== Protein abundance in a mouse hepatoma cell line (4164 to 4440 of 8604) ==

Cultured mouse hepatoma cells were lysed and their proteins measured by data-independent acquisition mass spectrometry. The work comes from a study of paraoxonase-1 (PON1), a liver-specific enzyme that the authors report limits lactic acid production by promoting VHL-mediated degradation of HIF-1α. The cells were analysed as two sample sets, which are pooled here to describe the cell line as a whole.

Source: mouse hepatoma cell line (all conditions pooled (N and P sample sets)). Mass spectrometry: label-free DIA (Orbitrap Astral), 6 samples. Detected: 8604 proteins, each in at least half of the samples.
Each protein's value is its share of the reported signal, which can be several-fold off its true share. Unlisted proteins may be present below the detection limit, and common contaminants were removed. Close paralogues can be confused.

gene	protein id	description	share (ppm)	detected in
Igf2bp2	Q5SF07	Insulin-like growth factor 2 mRNA-binding protein 2	25	6/6
Med19	Q8C1S0	Mediator of RNA polymerase II transcription subunit 19	25	6/6
Ppp6r1	Q7TSI3	Serine/threonine-protein phosphatase 6 regulatory subunit 1	25	6/6
Dpy19l1	A6X919	Protein C-mannosyl-transferase DPY19L1	25	6/6
Arl5a	Q80ZU0	ADP-ribosylation factor-like protein 5A	25	6/6
Slc25a46	Q9CQS4	Mitochondrial outer membrane protein SLC25A46	25	6/6
Nmral1	Q8K2T1	NmrA-like family domain-containing protein 1	25	6/6
Limk2	O54785	LIM domain kinase 2	25	6/6
Tor1a	Q9ER39	Torsin-1A	25	6/6
Gcat	O88986	2-amino-3-ketobutyrate coenzyme A ligase, mitochondrial	25	6/6
Ttc19	Q8CC21	Tetratricopeptide repeat protein 19, mitochondrial	25	6/6
Tmem131	O70472	Transmembrane protein 131	25	6/6
Med24	Q99K74	Mediator of RNA polymerase II transcription subunit 24	25	6/6
Col4a1	P02463	Collagen alpha-1(IV) chain	25	6/6
Gpr39	Q5U431	G-protein coupled receptor 39	25	6/6
Banp	Q8VBU8	Protein BANP	25	6/6
Lrrc20	Q8CI70	Leucine-rich repeat-containing protein 20	25	6/6
Ints2	Q80UK8	Integrator complex subunit 2	24	6/6
Osgep	Q8BWU5	tRNA N6-adenosine threonylcarbamoyltransferase	24	6/6
Wdhd1	P59328	WD repeat and HMG-box DNA-binding protein 1	24	6/6
Abca3	Q8R420	Phospholipid-transporting ATPase ABCA3	24	6/6
Mtfmt	Q9D799	Methionyl-tRNA formyltransferase, mitochondrial	24	6/6
Znf428	Q8C1M2	Zinc finger protein 428	24	6/6
Hmgcs1	Q8JZK9	Hydroxymethylglutaryl-CoA synthase, cytoplasmic	24	6/6
Ints6	Q6PCM2	Integrator complex subunit 6	24	6/6
Cnnm4	Q69ZF7	Metal transporter CNNM4	24	6/6
Etfrf1	Q91V16	Electron transfer flavoprotein regulatory factor 1	24	6/6
Cd151	O35566	CD151 antigen	24	6/6
Rcc1l	Q9CYF5	RCC1-like G exchanging factor-like protein	24	6/6
Arrb2	Q91YI4	Beta-arrestin-2	24	6/6
Mcl1	P97287	Induced myeloid leukemia cell differentiation protein Mcl-1 homolog	24	6/6
Pbx1	P41778	Pre-B-cell leukemia transcription factor 1	24	6/6
Gmds	Q8K0C9	GDP-mannose 4,6 dehydratase	24	6/6
Pir	Q9D711	Pirin	24	6/6
Wac	Q924H7	WW domain-containing adapter protein with coiled-coil	24	6/6
Uri1	Q3TLD5	Unconventional prefoldin RPB5 interactor	24	6/6
Kif20b	Q80WE4	Kinesin-like protein KIF20B	24	6/6
Mipep	A6H611	Mitochondrial intermediate peptidase	24	6/6
Morc2a	Q69ZX6	ATPase MORC2A	24	6/6
Ptpn6	P29351	Tyrosine-protein phosphatase non-receptor type 6	24	6/6
Tm9sf1	Q9DBU0	Transmembrane 9 superfamily member 1	24	6/6
Anxa8	O35640	Annexin A8	24	6/6
Med27	Q9DB40	Mediator of RNA polymerase II transcription subunit 27	24	6/6
Mmtag2	Q99LX5	Multiple myeloma tumor-associated protein 2 homolog	24	6/6
Bloc1s4	Q8VED2	Biogenesis of lysosome-related organelles complex 1 subunit 4	24	6/6
Tmub2	Q3V209	Transmembrane and ubiquitin-like domain-containing protein 2	24	6/6
Exoc6b	A6H5Z3	Exocyst complex component 6B	24	6/6
Med21	Q9CQ39	Mediator of RNA polymerase II transcription subunit 21	24	6/6
Sin3b	Q62141	Paired amphipathic helix protein Sin3b	24	6/6
Fcf1	Q9CTH6	rRNA-processing protein FCF1 homolog	24	6/6
Psen2	Q61144	Presenilin-2	24	6/6
Rbm12b2	Q66JV4	RNA-binding protein 12B-B	24	6/6
Prkaca	P05132	cAMP-dependent protein kinase catalytic subunit alpha	24	6/6
Nom1	Q3UFM5	Nucleolar MIF4G domain-containing protein 1	24	6/6
Cdk18	Q04899	Cyclin-dependent kinase 18	24	6/6
Nt5dc2	A0A2I3BR81	5'-nucleotidase domain containing 2	24	6/6
Erich1	E9PY43	Glutamate rich 1	24	6/6
Tent4b	Q68ED3	Terminal nucleotidyltransferase 4B	24	6/6
Tada2b	D3Z4Z0	Transcriptional adapter	24	6/6
Hspa1l	P16627	Heat shock 70 kDa protein 1-like	24	6/6
Elovl1	Q9JLJ5	Very long chain fatty acid elongase 1	24	6/6
Nudt4	Q8R2U6	Diphosphoinositol polyphosphate phosphohydrolase 2	24	6/6
Tbc1d1	Q60949	TBC1 domain family member 1	24	6/6
Nfx1	B1AY10	Transcriptional repressor NF-X1	24	6/6
Pinx1	Q9CZX5	PIN2/TERF1-interacting telomerase inhibitor 1	24	6/6
Ncor1	Q60974	Nuclear receptor corepressor 1	24	6/6
Dppa2	Q9CWH0	Developmental pluripotency-associated protein 2	24	6/6
Tuba8	Q9JJZ2	Tubulin alpha-8 chain	24	6/6
Snip1	Q8BIZ6	Smad nuclear-interacting protein 1	24	6/6
Lum	P51885	Lumican	24	6/6
Relch	Q148V7	RAB11-binding protein RELCH	24	6/6
Eppk1	Q8R0W0	Epiplakin	24	6/6
Ugcg	O88693	Ceramide glucosyltransferase	24	6/6
Cdk5rap2	Q8K389	CDK5 regulatory subunit-associated protein 2	24	6/6
Pxn	Q8VI36	Paxillin	24	6/6
2900026A02Rik	A0A1B0GR85	RIKEN cDNA 2900026A02 gene	24	6/6
Ppp1r12c	Q3UMT1	Protein phosphatase 1 regulatory subunit 12C	24	6/6
Rabgef1	Q9JM13	Rab5 GDP/GTP exchange factor	24	6/6
Hat1	Q8BY71	Histone acetyltransferase type B catalytic subunit	24	6/6
Ccdc186	Q8C9S4	Coiled-coil domain-containing protein 186	24	6/6
Dapk3	O54784	Death-associated protein kinase 3	24	6/6
Txnip	Q8BG60	Thioredoxin-interacting protein	24	6/6
Wdr89	Q9D0R9	WD repeat-containing protein 89	24	6/6
Adcy9	P51830	Adenylate cyclase type 9	24	6/6
Pgghg	Q8BP56	Protein-glucosylgalactosylhydroxylysine glucosidase	24	6/6
Uevld	Q3U1V6	Ubiquitin-conjugating enzyme E2 variant 3	24	6/6
Atp13a3	Q5XF89	Polyamine-transporting ATPase 13A3	24	6/6
Gtpbp6	Q3U6U5	Putative GTP-binding protein 6	24	6/6
Patl1	Q3TC46	Protein PAT1 homolog 1	24	6/6
Tmem30a	Q8VEK0	Cell cycle control protein 50A	24	6/6
Nosip	Q9D6T0	Nitric oxide synthase-interacting protein	24	6/6
Spats2	Q8K1N4	Spermatogenesis-associated serine-rich protein 2	24	6/6
Nfib	P97863	Nuclear factor 1 B-type	24	6/6
Chst12	Q99LL3	Carbohydrate sulfotransferase 12	24	6/6
Mios	Q8VE19	GATOR2 complex protein MIOS	24	6/6
Aplf	Q9D842	Aprataxin and PNK-like factor	24	6/6
Lmbrd2	Q8C561	G-protein coupled receptor-associated protein LMBRD2	24	6/6
Comt	O88587	Catechol O-methyltransferase	24	6/6
Irf2bp1	Q8R3Y8	Interferon regulatory factor 2-binding protein 1	24	6/6
Nars2	Q8BGV0	Asparaginyl-tRNA synthetase	24	6/6
Stat1	P42225	Signal transducer and activator of transcription 1	23	6/6
Cnst	Q8CBC4	Consortin	23	6/6
Med26	Q7TN02	Mediator of RNA polymerase II transcription subunit 26	23	6/6
Sqle	P52019	Squalene monooxygenase	23	6/6
Arfgef2	A2A5R2	Brefeldin A-inhibited guanine nucleotide-exchange protein 2	23	6/6
Nedd1	P33215	Protein NEDD1	23	6/6
Lin37	Q9D8N6	Protein lin-37 homolog	23	6/6
Pde6d	O55057	Retinal rod rhodopsin-sensitive cGMP 3',5'-cyclic phosphodiesterase subunit delta	23	6/6
Mix23	Q8R3Q6	Protein MIX23	23	6/6
Ado	Q6PDY2	2-aminoethanethiol dioxygenase	23	6/6
Aff1	O88573	AF4/FMR2 family member 1	23	6/6
Rlf	A2A7F4	Rearranged L-myc fusion sequence	23	6/6
Man2b2	O54782	Epididymis-specific alpha-mannosidase	23	6/6
Trappc12	Q8K2L8	Trafficking protein particle complex subunit 12	23	6/6
Taf2	Q8C176	Transcription initiation factor TFIID subunit 2	23	6/6
Retreg2	Q6NS82	Reticulophagy regulator 2	23	6/6
Ctbs	Q8R242	Di-N-acetylchitobiase	23	6/6
Cnot8	Q9D8X5	CCR4-NOT transcription complex subunit 8	23	6/6
Oasl1	Q8VI94	2'-5'-oligoadenylate synthase-like protein 1	23	6/6
Ror1	Q9Z139	Inactive tyrosine-protein kinase transmembrane receptor ROR1	23	6/6
Ascc1	Q9D8Z1	Activating signal cointegrator 1 complex subunit 1	23	6/6
Bloc1s2	Q9CWG9	Biogenesis of lysosome-related organelles complex 1 subunit 2	23	6/6
Mterf3	Q8R3J4	Transcription termination factor 3, mitochondrial	23	6/6
Znrd2	P56873	Protein ZNRD2	23	6/6
Bid	P70444	BH3-interacting domain death agonist	23	5/6
Nlrx1	Q3TL44	NLR family member X1	23	6/6
Cit	P49025	Citron Rho-interacting kinase	23	6/6
Brd1	G5E8P1	Bromodomain-containing protein 1	23	6/6
Rtkn	Q8C6B2	Rhotekin	23	6/6
Dgcr8	Q9EQM6	Microprocessor complex subunit DGCR8	23	6/6
Gins1	Q9CZ15	DNA replication complex GINS protein PSF1	23	6/6
Oxnad1	Q8VE38	Oxidoreductase NAD-binding domain-containing protein 1	23	6/6
Trappc9	Q3U0M1	Trafficking protein particle complex subunit 9	23	6/6
Nme4	Q9WV84	Nucleoside diphosphate kinase, mitochondrial	23	6/6
Kiaa2013	Q91X21	Uncharacterized protein KIAA2013	23	6/6
Ppat	Q8CIH9	Amidophosphoribosyltransferase	23	6/6
Ppt1	O88531	Palmitoyl-protein thioesterase 1	23	6/6
Wdr91	Q7TMQ7	WD repeat-containing protein 91	23	6/6
Gpat4	Q8K2C8	Glycerol-3-phosphate acyltransferase 4	23	6/6
Gemin2	Q9CQQ4	Gem-associated protein 2	23	6/6
Fanci	Q8K368	Fanconi anemia group I protein homolog	23	6/6
Clk1	P22518	Dual specificity protein kinase CLK1	23	6/6
Tusc3	Q8BTV1	Dolichyl-diphosphooligosaccharide--protein glycosyltransferase subunit TUSC3	23	6/6
Acd	Q5EE38	Adrenocortical dysplasia protein	23	6/6
Trim16	Q99PP9	Tripartite motif-containing protein 16	23	6/6
Atxn1	P54254	Ataxin-1	23	6/6
Ndufc2	Q9CQ54	NADH dehydrogenase [ubiquinone] 1 subunit C2	23	6/6
Morf4l2	Q9R0Q4	Mortality factor 4-like protein 2	23	6/6
Map4k4	P97820	Mitogen-activated protein kinase kinase kinase kinase 4	23	6/6
Mrpl54	Q9CPW3	Large ribosomal subunit protein mL54	23	6/6
Mettl8	A2AUU0	tRNA N(3)-cytidine methyltransferase METTL8, mitochondrial	23	6/6
Arhgef5	E9Q7D5	Rho guanine nucleotide exchange factor 5	23	6/6
Usp24	B1AY13	Ubiquitin carboxyl-terminal hydrolase 24	23	6/6
Znf511	Q6P0X2	Zinc finger protein 511	23	6/6
Slc35a2	Q9R0M8	UDP-galactose translocator	23	6/6
Uqcc6	Q8BTC1	Ubiquinol-cytochrome c reductase complex assembly factor 6	23	5/6
Ptrh1	Q8BW00	Probable peptidyl-tRNA hydrolase	23	6/6
Spast	Q9QYY8	Spastin	23	6/6
Zdhhc3	Q8R173	Palmitoyltransferase ZDHHC3	23	6/6
Ddx49	Q4FZF3	Probable ATP-dependent RNA helicase DDX49	23	6/6
Nkrf	Q8BY02	NF-kappa-B-repressing factor	23	6/6
Pggt1b	Q8BUY9	Geranylgeranyl transferase type-1 subunit beta	23	6/6
Rmdn1	Q9DCV4	Regulator of microtubule dynamics protein 1	23	6/6
H2-T23	P06339	H-2 class I histocompatibility antigen, D-37 alpha chain	23	6/6
Rabep1	O35551	Rab GTPase-binding effector protein 1	23	6/6
Macir	Q8VEB3	Macrophage immunometabolism regulator	23	6/6
Nsmce3	Q9CPR8	Non-structural maintenance of chromosomes element 3 homolog	23	6/6
Sirt5	Q8K2C6	NAD-dependent protein deacylase sirtuin-5, mitochondrial	23	6/6
St3gal2	Q11204	CMP-N-acetylneuraminate-beta-galactosamide-alpha-2,3-sialyltransferase 2	23	6/6
Fam241a	Q9CZL2	Uncharacterized protein FAM241A	23	6/6
Ykt6	Q9CQW1	Synaptobrevin homolog YKT6	23	6/6
Gak	Q99KY4	Cyclin-G-associated kinase	23	6/6
Tom1	O88746	Target of Myb1 membrane trafficking protein	23	6/6
Zmat3	O54836	Zinc finger matrin-type protein 3	23	6/6
Haus6	Q6NV99	HAUS augmin-like complex, subunit 6	23	6/6
Q6YIY0	Q6YIY0	Gag protein	23	6/6
Des	P31001	Desmin	23	6/6
Prr12	E9PYL2	Proline-rich protein 12	23	6/6
Pex6	Q99LC9	Peroxisomal ATPase PEX6	23	6/6
Zfhx3	Q61329	Zinc finger homeobox protein 3	23	6/6
Taf11	Q99JX1	Transcription initiation factor TFIID subunit 11	23	6/6
Pign	Q9R1S3	GPI ethanolamine phosphate transferase 1	22	6/6
Qsox2	Q3TMX7	Sulfhydryl oxidase 2	22	6/6
Yipf1	Q91VU1	Protein YIPF1	22	6/6
Pole	Q9WVF7	DNA polymerase epsilon catalytic subunit A	22	6/6
Riok3	Q9DBU3	Serine/threonine-protein kinase RIO3	22	6/6
Actr6	Q9D864	Actin-related protein 6	22	6/6
Kif21a	Q9QXL2	Kinesin-like protein KIF21A	22	6/6
Gabarapl2	P60521	Gamma-aminobutyric acid receptor-associated protein-like 2	22	6/6
Zfp512b	B7ZCR6	Zinc finger protein 512B	22	6/6
Myh6	Q02566	Myosin-6	22	5/6
Rnf41	Q8BH75	E3 ubiquitin-protein ligase NRDP1	22	6/6
Fyco1	Q8VDC1	FYVE and coiled-coil domain-containing protein 1	22	6/6
Arfrp1	Q8BXL7	ADP-ribosylation factor-related protein 1	22	6/6
Mob2	Q8VI63	MOB kinase activator 2	22	6/6
Skic8	Q9ERF3	Superkiller complex protein 8	22	6/6
Dph2	Q9CR25	2-(3-amino-3-carboxypropyl)histidine synthase subunit 2	22	6/6
Bcl9l	Q67FY2	B-cell CLL/lymphoma 9-like protein	22	6/6
Slc31a1	Q8K211	High affinity copper uptake protein 1	22	6/6
Nme3	Q9WV85	Nucleoside diphosphate kinase 3	22	6/6
Npat	Q8BMA5	Protein NPAT	22	6/6
Helb	Q6NVF4	DNA helicase B	22	6/6
Helz	Q6DFV5	Probable helicase with zinc finger domain	22	6/6
Dusp12	Q9D0T2	Dual specificity protein phosphatase 12	22	6/6
Dvl1	P51141	Segment polarity protein dishevelled homolog DVL-1	22	6/6
Rab13	Q9DD03	Ras-related protein Rab-13	22	6/6
Pik3c3	Q6PF93	Phosphatidylinositol 3-kinase catalytic subunit type 3	22	6/6
Ifi204	P0DOV2	Interferon-activable protein 204	22	6/6
Ss18	Q62280	Protein SSXT	22	6/6
P2rx4	Q9JJX6	P2X purinoceptor 4	22	6/6
Zc3h7b	F8VPP8	Zinc finger CCCH type containing 7B	22	6/6
Yeats2	Q3TUF7	YEATS domain-containing protein 2	22	6/6
Socs6	Q9JLY0	Suppressor of cytokine signaling 6	22	6/6
Keap1	Q9Z2X8	Kelch-like ECH-associated protein 1	22	6/6
Atg9a	Q68FE2	Autophagy-related protein 9A	22	6/6
Cdc42bpa	Q3UU96	Serine/threonine-protein kinase MRCK alpha	22	6/6
Baz2a	Q91YE5	Bromodomain adjacent to zinc finger domain protein 2A	22	6/6
Serpinb7	Q9D695	Serpin B7	22	6/6
Micu1	Q8VCX5	Calcium uptake protein 1, mitochondrial	22	6/6
Dnajb2	Q9QYI5	DnaJ homolog subfamily B member 2	22	6/6
Skic3	F8VPK0	Superkiller complex protein 3	22	6/6
2310022A10Rik	A0A087WRI8	RIKEN cDNA 2310022A10 gene	22	6/6
Mlycd	Q99J39	Malonyl-CoA decarboxylase, mitochondrial	22	6/6
Bloc1s3	Q5U5M8	Biogenesis of lysosome-related organelles complex 1 subunit 3	22	6/6
Ppp3cb	P48453	Serine/threonine-protein phosphatase 2B catalytic subunit beta isoform	22	6/6
Enpp2	Q9R1E6	Autotaxin	22	6/6
Pcyt2	Q922E4	Ethanolamine-phosphate cytidylyltransferase	22	6/6
Alkbh5	Q3TSG4	RNA demethylase ALKBH5	22	6/6
Cdc42ep5	Q9Z0X0	Cdc42 effector protein 5	22	6/6
Zfc3h1	B2RT41	Zinc finger, C3H1-type containing	22	6/6
Mettl13	Q91YR5	eEF1A lysine and N-terminal methyltransferase	22	6/6
Sap30	O88574	Histone deacetylase complex subunit SAP30	22	5/6
Mtss1	Q8R1S4	Protein MTSS 1	22	6/6
Dnajc3	Q91YW3	DnaJ homolog subfamily C member 3	22	6/6
Igsf5	Q7TSN7	Immunoglobulin superfamily member 5	22	6/6
Zdhhc6	Q9CPV7	Palmitoyltransferase ZDHHC6	22	6/6
Ppp1r2	Q9DCL8	Protein phosphatase inhibitor 2	22	6/6
C1galt1c1	Q9JMG2	C1GALT1-specific chaperone 1	22	6/6
Rpusd3	Q14AI6	Mitochondrial mRNA pseudouridine synthase Rpusd3	22	6/6
Mtmr10	Q7TPM9	Myotubularin-related protein 10	22	6/6
Znf608	Q56A10	Zinc finger protein 608	22	6/6
Slc30a1	Q60738	Proton-coupled zinc antiporter SLC30A1	22	6/6
Ptpn2	Q06180	Tyrosine-protein phosphatase non-receptor type 2	22	6/6
Mab21l4	Q8CEZ4	Protein mab-21-like 4	22	6/6
Aldh6a1	Q9EQ20	Methylmalonate-semialdehyde/malonate-semialdehyde dehydrogenase [acylating], mitochondrial	22	6/6
Akr1c14	Q91WT7	3-alpha-hydroxysteroid dehydrogenase type 1	22	6/6
Hmg20b	Q9Z104	SWI/SNF-related matrix-associated actin-dependent regulator of chromatin subfamily E member 1-related	22	6/6
Trim3	Q9R1R2	Tripartite motif-containing protein 3	22	6/6
Gab1	Q9QYY0	GRB2-associated-binding protein 1	22	6/6
Ppp2r5e	Q61151	Serine/threonine-protein phosphatase 2A 56 kDa regulatory subunit epsilon isoform	22	6/6
Ap3s1	Q9DCR2	AP-3 complex subunit sigma-1	22	6/6
Dpp9	Q8BVG4	Dipeptidyl peptidase 9	22	6/6
Agap3	Q8VHH5	Arf-GAP with GTPase, ANK repeat and PH domain-containing protein 3	22	6/6
Ogfod1	Q3U0K8	Prolyl 3-hydroxylase OGFOD1	22	6/6
Tmem256	Q5F285	Transmembrane protein 256	22	5/6
Lrch3	Q8BVU0	DISP complex protein LRCH3	22	6/6
Tbk1	Q9WUN2	Serine/threonine-protein kinase TBK1	22	6/6
Msl1	Q6PDM1	Male-specific lethal 1 homolog	22	6/6
Arhgef10l	A2AWP8	Rho guanine nucleotide exchange factor 10-like protein	22	6/6
Acy1	Q99JW2	Aminoacylase-1	22	6/6
Ppil2	Q9D787	RING-type E3 ubiquitin-protein ligase PPIL2	22	6/6
Gpatch1	Q9DBM1	G patch domain-containing protein 1	22	6/6
Kctd17	E0CYQ0	Potassium channel tetramerisation domain containing 17	22	6/6
Cobl	Q5NBX1	Protein cordon-bleu	22	6/6
Abcb1a	P21447	ATP-dependent translocase ABCB1	22	6/6
Nbas	E9Q411	Neuroblastoma amplified sequence	22	6/6
Rpia	P47968	Ribose-5-phosphate isomerase	22	6/6
Nt5c3b	Q3UFY7	7-methylguanosine phosphate-specific 5'-nucleotidase	22	6/6
Plekhf2	Q91WB4	Pleckstrin homology domain-containing family F member 2	22	6/6
Cog7	Q3UM29	Conserved oligomeric Golgi complex subunit 7	22	6/6
Zcchc17	Q9ESX4	Zinc finger CCHC domain-containing protein 17	22	6/6
D17h6s53e	Q9Z1R4	Uncharacterized protein C6orf47 homolog	22	6/6
Ttc4	Q8R3H9	Tetratricopeptide repeat protein 4	22	6/6
Trip4	Q9QXN3	Activating signal cointegrator 1	22	6/6
Uap1	Q91YN5	UDP-N-acetylhexosamine pyrophosphorylase	21	6/6
Ezh2	Q61188	Histone-lysine N-methyltransferase EZH2	21	6/6
Cdkn1a	P39689	Cyclin-dependent kinase inhibitor 1	21	6/6